CSN12 (Cop9 signalosome complex subunit 12), Saccharomyces cerevisiae

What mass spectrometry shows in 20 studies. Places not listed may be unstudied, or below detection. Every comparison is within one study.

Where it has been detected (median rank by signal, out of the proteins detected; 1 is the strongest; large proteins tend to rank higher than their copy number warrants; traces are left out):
cultured cells — rank 2300 of 3800 (19 studies, middle half 1900 to 2600)

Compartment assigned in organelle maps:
nucleus — yeast cells

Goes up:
2 h glycerol at 37°C vs glucose, wild type, in Saccharomyces cerevisiae BY4741 cells: 1.5x (n=4)

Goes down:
nitrogen limitation (C/N 50) vs carbon limitation, in Saccharomyces cerevisiae chemostat cultures at dilution rate 0.2 per hour: 1.3x (n=2)
desiccated and rehydrated soluble fraction vs total lysate, in clarified lysate of Saccharomyces cerevisiae BY4742 cells from log-phase culture: 1.7x (n=3)